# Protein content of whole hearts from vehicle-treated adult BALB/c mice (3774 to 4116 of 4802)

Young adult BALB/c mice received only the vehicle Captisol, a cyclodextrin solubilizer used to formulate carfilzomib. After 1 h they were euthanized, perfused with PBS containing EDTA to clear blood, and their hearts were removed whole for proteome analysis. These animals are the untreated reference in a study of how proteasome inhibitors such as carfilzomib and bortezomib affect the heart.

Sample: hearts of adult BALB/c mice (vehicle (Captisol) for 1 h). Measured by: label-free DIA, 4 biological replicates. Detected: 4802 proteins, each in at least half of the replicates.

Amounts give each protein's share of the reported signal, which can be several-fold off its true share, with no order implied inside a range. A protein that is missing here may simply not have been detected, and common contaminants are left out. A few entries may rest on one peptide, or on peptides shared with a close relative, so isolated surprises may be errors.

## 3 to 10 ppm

| gene | accession | protein |
| --- | --- | --- |
| Agfg1 | Q8K2K6 | Arf-GAP domain and FG repeat-containing protein 1 |
| Anapc7 | Q9WVM3 | Anaphase-promoting complex subunit 7 |
| Ankfy1 | Q810B6 | Rabankyrin-5 |
| Apoc4 | Q61268 | Apolipoprotein C-IV |
| Arhgap21 | Q6DFV3 | Rho GTPase-activating protein 21 |
| Arhgef2 | Q60875 | Rho guanine nucleotide exchange factor 2 |
| Arih1 | Q9Z1K5 | E3 ubiquitin-protein ligase ARIH1 |
| Atl3 | Q91YH5 | Atlastin-3 |
| Atp1b2 | P14231 | Sodium/potassium-transporting ATPase subunit beta-2 |
| Atp6v1f | Q9D1K2 | V-type proton ATPase subunit F |
| Bcr | Q6PAJ1 | Breakpoint cluster region protein |
| Bloc1s4 | Q8VED2 | Biogenesis of lysosome-related organelles complex 1 subunit 4 |
| C1qtnf9 | Q4ZJN1 | Complement C1q and tumor necrosis factor-related protein 9 |
| C2 | P21180 | Complement C2 |
| Casp8 | O89110 | Caspase-8 |
| Ccz1 | Q8C1Y8 | Vacuolar fusion protein CCZ1 homolog |
| Cd99 | Q8VCN6 | CD99 antigen |
| Cdc42se2 | Q8BGH7 | CDC42 small effector protein 2 |
| Cdip1 | Q9DB75 | Cell death-inducing p53-target protein 1 |
| Cers2 | Q924Z4 | Ceramide synthase 2 |
| Clasp1 | A0A087WNW8 | CLIP-associating protein 1 |
| Clptm1l | Q8BXA5 | Lipid scramblase CLPTM1L |
| Cltb | Q6IRU5 | Clathrin light chain B |
| Cnot1 | Q6ZQ08 | CCR4-NOT transcription complex subunit 1 |
| Cnot10 | Q8BH15 | CCR4-NOT transcription complex subunit 10 |
| Cnrip1 | Q5M8N0 | CB1 cannabinoid receptor-interacting protein 1 |
| Cog7 | Q3UM29 | Conserved oligomeric Golgi complex subunit 7 |
| Colec12 | Q8K4Q8 | Collectin-12 |
| Cpsf4 | Q8BQZ5 | Cleavage and polyadenylation specificity factor subunit 4 |
| Cryl1 | Q99KP3 | Lambda-crystallin homolog |
| Csk | P41241 | Tyrosine-protein kinase CSK |
| Cstf1 | Q99LC2 | Cleavage stimulation factor subunit 1 |
| Cyp2b10 | G3X8Q9 | Cytochrome P450 |
| Cyp4f17 | G3UW78 | Cytochrome P450, family 4, subfamily f, polypeptide 17 |
| Cyth1 | Q9QX11 | Cytohesin-1 |
| Dcaf6 | Q9DC22 | DDB1- and CUL4-associated factor 6 |
| Dctn6 | Q9WUB4 | Dynactin subunit 6 |
| Ddrgk1 | Q80WW9 | DDRGK domain-containing protein 1 |
| Ddx21 | Q9JIK5 | Nucleolar RNA helicase 2 |
| Derl2 | Q8BNI4 | Derlin-2 |
| Dnajc15 | Q78YY6 | DnaJ homolog subfamily C member 15 |
| Efemp1 | Q8BPB5 | EGF-containing fibulin-like extracellular matrix protein 1 |
| Eif4g3 | Q80XI3 | Eukaryotic translation initiation factor 4 gamma 3 |
| Elmod2 | Q8BGF6 | ELMO domain-containing protein 2 |
| Faf2 | Q3TDN2 | FAS-associated factor 2 |
| Fam3c | Q91VU0 | Protein FAM3C |
| Gab1 | Q9QYY0 | GRB2-associated-binding protein 1 |
| Gabarapl2 | P60521 | Gamma-aminobutyric acid receptor-associated protein-like 2 |
| Gar1 | Q9CY66 | H/ACA ribonucleoprotein complex subunit 1 |
| Gdpgp1 | Q3TLS3 | GDP-D-glucose phosphorylase 1 |
| Ggact | Q923B0 | Gamma-glutamylaminecyclotransferase |
| Gm2663 | F6R7E8 | Predicted gene 2663 |
| Gm27029 | A2A4P4 | Alanyl-tRNA editing protein Aarsd1 |
| Gmpr2 | Q99L27 | GMP reductase 2 |
| Gnpda2 | Q9CRC9 | Glucosamine-6-phosphate deaminase 2 |
| Gns | Q8BFR4 | N-acetylglucosamine-6-sulfatase |
| Golim4 | D3YVW2 | Golgi integral membrane protein 4 |
| Golph3 | Q9CRA5 | Golgi phosphoprotein 3 |
| Gosr2 | O35166 | Golgi SNAP receptor complex member 2 |
| Grwd1 | Q810D6 | Glutamate-rich WD repeat-containing protein 1 |
| Gvin1 | Q80SU7 | Interferon-induced very large GTPase 1 |
| H2-Q10 | P01898 | H-2 class I histocompatibility antigen, Q10 alpha chain |
| Htra1 | Q9R118 | Serine protease HTRA1 |
| Ik | Q9Z1M8 | Protein Red |
| Impact | O55091 | Protein IMPACT |
| Ipo4 | Q8VI75 | Importin-4 |
| Itgb2 | P11835 | Integrin beta-2 |
| Jph1 | Q9ET80 | Junctophilin-1 |
| Kcmf1 | Q80UY2 | E3 ubiquitin-protein ligase KCMF1 |
| Limch1 | A0A5F8MPN3 | LIM and calponin homology domains 1 |
| Lrrc1 | Q80VQ1 | Leucine-rich repeat-containing protein 1 |
| Lrrc20 | Q8CI70 | Leucine-rich repeat-containing protein 20 |
| Lrrc8c | Q8R502 | Volume-regulated anion channel subunit LRRC8C |
| Lsm5 | P62322 | U6 snRNA-associated Sm-like protein LSm5 |
| Lsp1 | P19973 | Lymphocyte-specific protein 1 |
| Lxn | P70202 | Latexin |
| Malsu1 | Q9CWV0 | Mitochondrial assembly of ribosomal large subunit protein 1 |
| Mast4 | Q811L6 | Microtubule-associated serine/threonine-protein kinase 4 |
| Mboat2 | Q8R3I2 | Membrane-bound glycerophospholipid O-acyltransferase 2 |
| mKIAA0224 | Q6A0A1 | RNA helicase |
| Mrpl28 | Q9D1B9 | Large ribosomal subunit protein bL28m |
| Mrpl51 | Q9CPY1 | Large ribosomal subunit protein mL51 |
| Mtnd4l | P03903 | NADH-ubiquinone oxidoreductase chain 4L |
| Mto1 | Q923Z3 | 5-taurinomethyluridine-[tRNA] synthase subunit MTO1, mitochondrial |
| Myg1 | Q9JK81 | MYG1 exonuclease |
| Naa20 | P61600 | N-alpha-acetyltransferase 20 |
| Nelfcd | Q922L6 | Negative elongation factor D |
| Nras | P08556 | GTPase NRas |
| Nsdhl | Q9R1J0 | Sterol-4-alpha-carboxylate 3-dehydrogenase, decarboxylating |
| Ntaq1 | Q80WB5 | Protein N-terminal glutamine amidohydrolase |
| Nudcd2 | Q9CQ48 | NudC domain-containing protein 2 |
| Ogfr | Q99PG2 | Opioid growth factor receptor |
| Osbpl2 | Q8BX94 | Oxysterol-binding protein-related protein 2 |
| Pacsin1 | Q61644 | Protein kinase C and casein kinase substrate in neurons protein 1 |
| Pde2a | Q922S4 | cGMP-dependent 3',5'-cyclic phosphodiesterase |
| Pde4a | O89084 | 3',5'-cyclic-AMP phosphodiesterase 4A |
| Pde6d | O55057 | Retinal rod rhodopsin-sensitive cGMP 3',5'-cyclic phosphodiesterase subunit delta |
| Pex11b | Q9Z210 | Peroxisomal membrane protein 11B |
| Pgpep1 | Q9ESW8 | Pyroglutamyl-peptidase 1 |
| Phf5a | P83870 | PHD finger-like domain-containing protein 5A |
| Plbd2 | Q3TCN2 | Putative phospholipase B-like 2 |
| Plrg1 | Q922V4 | Pleiotropic regulator 1 |
| Poglut3 | G5E897 | Protein O-glucosyltransferase 3 |
| Ppp6r1 | Q7TSI3 | Serine/threonine-protein phosphatase 6 regulatory subunit 1 |
| Pqbp1 | Q91VJ5 | Polyglutamine-binding protein 1 |
| Prpf6 | Q91YR7 | Pre-mRNA-processing factor 6 |
| Prph | G5E846 | Peripherin |
| Prune2 | Q52KR3 | Protein prune homolog 2 |
| Psmg1 | Q9JK23 | Proteasome assembly chaperone 1 |
| Psmg2 | Q9EST4 | Proteasome assembly chaperone 2 |
| Ptcd2 | Q8R3K3 | Pentatricopeptide repeat-containing protein 2, mitochondrial |
| Pum1 | Q3U4T5 | Pumilio homolog 1 |
| Pus1 | Q9WU56 | Pseudouridylate synthase 1 homolog |
| Pwp1 | Q99LL5 | Periodic tryptophan protein 1 homolog |
| Q8C3W1 | Q8C3W1 | Uncharacterized protein C1orf198 homolog |
| Qsox1 | Q8BND5 | Sulfhydryl oxidase 1 |
| Qsox2 | Q3TMX7 | Sulfhydryl oxidase 2 |
| Rab27a | Q9ERI2 | Ras-related protein Rab-27A |
| Rab27b | Q99P58 | Ras-related protein Rab-27B |
| Rab35 | Q6PHN9 | Ras-related protein Rab-35 |
| Rab4a | P56371 | Ras-related protein Rab-4A |
| Rabif | Q91X96 | Guanine nucleotide exchange factor MSS4 |
| Rap2b | P61226 | Ras-related protein Rap-2b |
| Rcn1 | Q05186 | Reticulocalbin-1 |
| Riox1 | Q9JJF3 | Ribosomal oxygenase 1 |
| Saysd1 | Q8K190 | SAYSvFN domain-containing protein 1 |
| Scamp2 | Q9ERN0 | Secretory carrier-associated membrane protein 2 |
| Scoc | Q78YZ6 | Short coiled-coil protein |
| Sestd1 | Q80UK0 | SEC14 domain and spectrin repeat-containing protein 1 |
| Sf3a2 | Q62203 | Splicing factor 3A subunit 2 |
| Sfxn4 | Q925N1 | Sideroflexin-4 |
| Shmt1 | P50431 | Serine hydroxymethyltransferase, cytosolic |
| Slc20a2 | Q80UP8 | Sodium-dependent phosphate transporter 2 |
| Slc25a31 | Q3V132 | ADP/ATP translocase 4 |
| Snrpc | Q62241 | U1 small nuclear ribonucleoprotein C |
| Snx17 | Q8BVL3 | Sorting nexin-17 |
| Srp14 | P16254 | Signal recognition particle 14 kDa protein |
| Sspn | Q8VDN8 | Sspn protein |
| Stau2 | Q8CJ67 | Double-stranded RNA-binding protein Staufen homolog 2 |
| Stx6 | Q9JKK1 | Syntaxin-6 |
| Sugp2 | Q8CH09 | SURP and G-patch domain-containing protein 2 |
| Sync | Q9EPM5 | Syncoilin |
| Syne1 | Q0VGB8 | Synaptic nuclear envelope 1 |
| Tbcc | A0A0R4J0M1 | Tubulin-specific chaperone C |
| TCAIM | Q66JZ4 | T-cell activation inhibitor, mitochondrial |
| Tial1 | P70318 | Nucleolysin TIAR |
| Tm9sf1 | Q9DBU0 | Transmembrane 9 superfamily member 1 |
| Tmem41b | Q8K1A5 | Transmembrane protein 41B |
| Tpk1 | Q9R0M5 | Thiamine pyrophosphokinase 1 |
| Trappc4 | Q9ES56 | Trafficking protein particle complex subunit 4 |
| Triap1 | Q9D8Z2 | TP53-regulated inhibitor of apoptosis 1 |
| Trim32 | Q8CH72 | E3 ubiquitin-protein ligase TRIM32 |
| Trim47 | Q8C0E3 | E3 ubiquitin-protein ligase TRIM47 |
| Tspan9 | Q8BJU2 | Tetraspanin-9 |
| Ttc27 | Q8CD92 | Tetratricopeptide repeat protein 27 |
| Tubgcp3 | P58854 | Gamma-tubulin complex component 3 |
| Umad1 | E0CX23 | UMAP1-MVP12 associated (UMA) domain containing 1 |
| Vipas39 | Q8BGQ1 | Spermatogenesis-defective protein 39 homolog |
| Vps36 | Q91XD6 | Vacuolar protein-sorting-associated protein 36 |
| Wbp2 | P97765 | WW domain-binding protein 2 |
| Wdfy1 | E9Q4P1 | WD repeat and FYVE domain-containing protein 1 |
| Wdr13 | Q91V09 | WD repeat-containing protein 13 |
| Xrn2 | Q9DBR1 | 5'-3' exoribonuclease 2 |
| Zbtb8os | Q505B7 | Protein archease |

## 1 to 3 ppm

| gene | protein id | protein |
| --- | --- | --- |
| 2700097O09Rik | Q6PGK3 | RIKEN cDNA 2700097O09 gene |
| Aak1 | A0A571BDM4 | AP2 associated kinase 1 |
| Abca7 | Q91V24 | ATP-binding cassette sub-family A member 7 |
| Abca8b | Q8K440 | ABC-type organic anion transporter ABCA8B |
| Acat2 | Q8CAY6 | Acetyl-CoA acetyltransferase, cytosolic |
| Acin1 | Q3UZ28 | SAP domain-containing protein |
| Acsl3 | Q9CZW4 | Fatty acid CoA ligase Acsl3 |
| Adgrl3 | Q80TS3 | Adhesion G protein-coupled receptor L3 |
| Afg3l1 | Q920A7 | Mitochondrial inner membrane m-AAA protease component AFG3L1 |
| Aifm2 | Q8BUE4 | Ferroptosis suppressor protein 1 |
| Alg10b | Q3UGP8 | Dol-P-Glc:Glc(2)Man(9)GlcNAc(2)-PP-Dol alpha-1,2-glucosyltransferase |
| Alg14 | Q9D081 | UDP-N-acetylglucosamine transferase subunit ALG14 |
| Ankrd28 | Q505D1 | Serine/threonine-protein phosphatase 6 regulatory ankyrin repeat subunit A |
| Ano10 | Q8BH79 | Anoctamin-10 |
| Ano6 | Q6P9J9 | Anoctamin-6 |
| Antxr2 | Q6DFX2 | Anthrax toxin receptor 2 |
| Ap3s1 | Q9DCR2 | AP-3 complex subunit sigma-1 |
| Arfgef1 | G3X9K3 | Brefeldin A-inhibited guanine nucleotide-exchange protein 1 |
| Arhgap18 | Q8K0Q5 | Rho GTPase-activating protein 18 |
| Arhgap25 | Q8BYW1 | Rho GTPase-activating protein 25 |
| Arhgap31 | A6X8Z5 | Rho GTPase-activating protein 31 |
| Arhgef15 | Q5FWH6 | Rho guanine nucleotide exchange factor 15 |
| Arih2 | Q9Z1K6 | E3 ubiquitin-protein ligase ARIH2 |
| B4gat1 | Q8BWP8 | Beta-1,4-glucuronyltransferase 1 |
| Bet1 | O35623 | BET1 homolog |
| Bin1 | O08539 | Myc box-dependent-interacting protein 1 |
| Borcs5 | Q9D920 | BLOC-1-related complex subunit 5 |
| Brix1 | Q9DCA5 | Ribosome biogenesis protein BRX1 homolog |
| Cbfb | Q08024 | Core-binding factor subunit beta |
| Cbx5 | Q61686 | Chromobox protein homolog 5 |
| Cdc123 | Q8CII2 | Translation initiation factor eIF2 assembly protein |
| Cdk16 | Q04735 | Cyclin-dependent kinase 16 |
| Cdkn1b | Q4FJM2 | Cyclin-dependent kinase inhibitor 1B |
| Chmp3 | Q9CQ10 | Charged multivesicular body protein 3 |
| Chrm2 | Q9ERZ4 | Muscarinic acetylcholine receptor M2 |
| Clec16a | H7BXB6 | C-type lectin domain family 16, member A |
| Col12a1 | Q60847 | Collagen alpha-1(XII) chain |
| Cox7c | P17665 | Cytochrome c oxidase subunit 7C, mitochondrial |
| Cpsf6 | Q6NVF9 | Cleavage and polyadenylation specificity factor subunit 6 |
| Creld1 | Q91XD7 | Protein disulfide isomerase Creld1 |
| Crybg3 | A0A338P6N4 | Beta-gamma crystallin domain containing 3 |
| Csnk1g1 | Q8BTH8 | Casein kinase I isoform gamma-1 |
| Ctnnbip1 | Q9JJN6 | Beta-catenin-interacting protein 1 |
| Ctnnbl1 | Q9CWL8 | Beta-catenin-like protein 1 |
| Cutc | Q9D8X1 | Copper homeostasis protein cutC homolog |
| Ddhd2 | Q80Y98 | Triacylglycerol hydrolase DDHD2 |
| Ddx39a | Q8VDW0 | ATP-dependent RNA helicase DDX39A |
| Dffa | O54786 | DNA fragmentation factor subunit alpha |
| Diablo | Q9JIQ3 | Diablo IAP-binding mitochondrial protein |
| Dnaaf10 | Q8BGF3 | Dynein axonemal assembly factor 10 |
| Dnajc4 | Q9D844 | DnaJ homolog subfamily C member 4 |
| Dnajc7 | Q9QYI3 | DnaJ homolog subfamily C member 7 |
| Dock1 | Q8BUR4 | Dedicator of cytokinesis protein 1 |
| Dstyk | Q6XUX1 | Dual serine/threonine and tyrosine protein kinase |
| Egfr | Q01279 | Epidermal growth factor receptor |
| Ehd3 | Q9QXY6 | EH domain-containing protein 3 |
| Eif4ebp1 | Q60876 | Eukaryotic translation initiation factor 4E-binding protein 1 |
| Elovl5 | Q8BHI7 | Very long chain fatty acid elongase 5 |
| Enpp1 | P06802 | Ectonucleotide pyrophosphatase/phosphodiesterase family member 1 |
| Enpp4 | Q8BTJ4 | Bis(5'-adenosyl)-triphosphatase enpp4 |
| Esrra | O08580 | Steroid hormone receptor ERR1 |
| F12 | Q80YC5 | Coagulation factor XII |
| Fads3 | Q9JJE7 | Fatty acid desaturase 3 |
| Fhod1 | Q6P9Q4 | FH1/FH2 domain-containing protein 1 |
| Fubp3 | A2AJ72 | Far upstream element (FUSE) binding protein 3 |
| Ghdc | Q99J23 | GH3 domain-containing protein |
| Glyr1 | Q922P9 | Cytokine-like nuclear factor N-PAC |
| Gnao1 | P18872 | Guanine nucleotide-binding protein G(o) subunit alpha |
| Gnb4 | P29387 | Guanine nucleotide-binding protein subunit beta-4 |
| Gpr108 | Q91WD0 | Protein GPR108 |
| H6pd | Q8CFX1 | GDH/6PGL endoplasmic bifunctional protein |
| Hacd1 | Q9QY80 | Very-long-chain (3R)-3-hydroxyacyl-CoA dehydratase 1 |
| Higd1b | Q99JY6 | HIG1 domain family member 1B |
| Homer3 | Q99JP6 | Homer protein homolog 3 |
| Inmt | P40936 | Indolethylamine N-methyltransferase |
| Ints11 | Q9CWS4 | Integrator complex subunit 11 |
| Ipo13 | Q8K0C1 | Importin-13 |
| Itfg1 | Q99KW9 | T-cell immunomodulatory protein |
| Itih3 | Q61704 | Inter-alpha-trypsin inhibitor heavy chain H3 |
| Jam3 | Q9D8B7 | Junctional adhesion molecule C |
| Keap1 | Q9Z2X8 | Kelch-like ECH-associated protein 1 |
| Khdrbs3 | Q9R226 | KH domain-containing, RNA-binding, signal transduction-associated protein 3 |
| Larp1b | F6U5V1 | La ribonucleoprotein 1B |
| Lbp | Q61805 | Lipopolysaccharide-binding protein |
| Lrp1 | Q91ZX7 | Prolow-density lipoprotein receptor-related protein 1 |
| Lrrc14b | Q3UJB3 | Leucine-rich repeat-containing protein 14B |
| Lrrc2 | Q8VDB8 | Leucine-rich repeat-containing protein 2 |
| Lyplal1 | Q3UFF7 | Lysophospholipase-like protein 1 |
| Magi3 | Q9EQJ9 | Membrane-associated guanylate kinase, WW and PDZ domain-containing protein 3 |
| Mcl1 | P97287 | Induced myeloid leukemia cell differentiation protein Mcl-1 homolog |
| Me2 | Q99KE1 | NAD-dependent malic enzyme, mitochondrial |
| Med21 | Q9CQ39 | Mediator of RNA polymerase II transcription subunit 21 |
| Micall1 | Q8BGT6 | MICAL-like protein 1 |
| Mlst8 | Q9DCJ1 | Target of rapamycin complex subunit LST8 |
| Mrpl30 | Q9D7N6 | Large ribosomal subunit protein uL30m |
| Mzt2 | Q9CQ25 | Mitotic-spindle organizing protein 2 |
| Nde1 | Q9CZA6 | Nuclear distribution protein nudE homolog 1 |
| Nfia | B1AUB6 | CCAAT-box-binding transcription factor |
| Ntmt1 | Q8R2U4 | N-terminal Xaa-Pro-Lys N-methyltransferase 1 |
| Nudt15 | Q8BG93 | Nucleotide triphosphate diphosphatase NUDT15 |
| Nufip2 | Q5F2E7 | FMR1-interacting protein NUFIP2 |
| Nup35 | Q8R4R6 | Nucleoporin NUP35 |
| Otud7b | B2RUR8 | OTU domain-containing protein 7B |
| P33monox | Q9DBN4 | Putative monooxygenase p33MONOX |
| Pdia5 | Q921X9 | Protein disulfide-isomerase A5 |
| Pdss2 | Q33DR3 | All trans-polyprenyl-diphosphate synthase PDSS2 |
| Pef1 | Q8BFY6 | Peflin |
| Pex10 | B1AUE5 | Peroxisome biogenesis factor 10 |
| Pex7 | P97865 | Peroxisomal targeting signal 2 receptor |
| Picalm | Q7M6Y3 | Phosphatidylinositol-binding clathrin assembly protein |
| Plbd1 | Q8VCI0 | Phospholipase B-like 1 |
| Plcb3 | P51432 | 1-phosphatidylinositol 4,5-bisphosphate phosphodiesterase beta-3 |
| Plek | Q9JHK5 | Pleckstrin |
| Plekhm2 | Q80TQ5 | Pleckstrin homology domain-containing family M member 2 |
| Plpp6 | Q9D4F2 | Polyisoprenoid diphosphate/phosphate phosphohydrolase PLPP6 |
| Polr2a | P08775 | DNA-directed RNA polymerase II subunit RPB1 |
| Polr2e | Q80UW8 | DNA-directed RNA polymerases I, II, and III subunit RPABC1 |
| Polr2h | Q923G2 | DNA-directed RNA polymerases I, II, and III subunit RPABC3 |
| Pon1 | P52430 | Serum paraoxonase/arylesterase 1 |
| Ppp2r3d | Q9Z176 | Serine/threonine-protein phosphatase 2A regulatory subunit B'' subunit delta |
| Ppt2 | O35448 | Lysosomal thioesterase PPT2 |
| Prp4k | Q61136 | Serine/threonine-protein kinase PRP4 homolog |
| Prrc2a | Q7TSC1 | Protein PRRC2A |
| Psen1 | P49769 | Presenilin-1 |
| Ptp4a3 | Q9D658 | Protein tyrosine phosphatase type IVA 3 |
| Pyurf | Q9D1C3 | Protein preY, mitochondrial |
| Q99KU6 | Q99KU6 | Bombesin receptor-activated protein C6orf89 homolog |
| Q9CWB7 | Q9CWB7 | Glutaredoxin-like protein C5orf63 homolog |
| Q9R1S5 | Q9R1S5 | Sulfotransferase |
| Rab2b | P59279 | Ras-related protein Rab-2B |
| Rap1gap2 | Q5SVL6 | Rap1 GTPase-activating protein 2 |
| Rasgrp2 | Q9QUG9 | RAS guanyl-releasing protein 2 |
| Rcn3 | Q8BH97 | Reticulocalbin-3 |
| Rela | Q04207 | Transcription factor p65 |
| Retn | Q99P87 | Resistin |
| Retreg3 | Q9CQV4 | Reticulophagy regulator 3 |
| Rgs6 | Q9Z2H2 | Regulator of G-protein signaling 6 |
| Rilpl1 | Q9JJC6 | RILP-like protein 1 |
| Ripor1 | Q68FE6 | Rho family-interacting cell polarization regulator 1 |
| Rnaset2a | C0HKG5 | Ribonuclease T2-A |
| Rnf7 | Q9WTZ1 | RING-box protein 2 |
| Rp2 | Q9EPK2 | Protein XRP2 |
| Rpp14 | J3QMX0 | Hydroxyacyl-thioester dehydratase type 2 |
| Rps27 | Q6ZWU9 | Small ribosomal subunit protein eS27 |
| Rps29 | P62274 | Small ribosomal subunit protein uS14 |
| Rps6ka4 | Q9Z2B9 | Ribosomal protein S6 kinase alpha-4 |
| Rufy3 | A0A0G2JFT8 | RUN and FYVE domain containing 3 |
| Saa4 | P31532 | Serum amyloid A-4 protein |
| Sdf2 | Q9DCT5 | Stromal cell-derived factor 2 |
| Sephs1 | Q8BH69 | Selenide, water dikinase 1 |
| Serpind1 | P49182 | Heparin cofactor 2 |
| Skic2 | Q6NZR5 | Superkiller complex protein 2 |
| Slc2a1 | P17809 | Solute carrier family 2, facilitated glucose transporter member 1 |
| Slc6a2 | O55192 | Sodium-dependent noradrenaline transporter |
| Smad1 | P70340 | Mothers against decapentaplegic homolog 1 |
| Snca | O55042 | Alpha-synuclein |
| Snrnp40 | Q6PE01 | U5 small nuclear ribonucleoprotein 40 kDa protein |
| Snrpb2 | Q9CQI7 | U2 small nuclear ribonucleoprotein B'' |
| Snrpf | P62307 | Small nuclear ribonucleoprotein F |
| Snx14 | Q8BHY8 | Sorting nexin-14 |
| Srsf4 | Q8VE97 | Serine/arginine-rich splicing factor 4 |
| Stambp | Q9CQ26 | STAM-binding protein |
| Stat5a | P42230 | Signal transducer and activator of transcription 5A |
| Stk38 | Q91VJ4 | Serine/threonine-protein kinase 38 |
| Syngr2 | O55101 | Synaptogyrin-2 |
| Synm | Q70IV5 | Synemin |
| Szrd1 | Q6NXN1 | SUZ RNA-binding domain-containing |
| Tagln3 | Q9R1Q8 | Transgelin-3 |
| Tmed8 | Q3UHI4 | Protein TMED8 |
| Tmem168 | Q91VX9 | Transmembrane protein 168 |
| Tmem176b | Q9R1Q6 | Transmembrane protein 176B |
| Tmem47 | Q9JJG6 | Transmembrane protein 47 |
| Tomm34 | Q9CYG7 | Mitochondrial import receptor subunit TOM34 |
| Txnip | Q8BG60 | Thioredoxin-interacting protein |
| Vmp1 | Q99KU0 | Vacuole membrane protein 1 |
| Vps33a | Q9D2N9 | Vacuolar protein sorting-associated protein 33A |
| Vrk1 | Q80X41 | Serine/threonine-protein kinase VRK1 |
| Wnk2 | Q3UH66 | Serine/threonine-protein kinase WNK2 |
| Ythdf1 | P59326 | YTH domain-containing family protein 1 |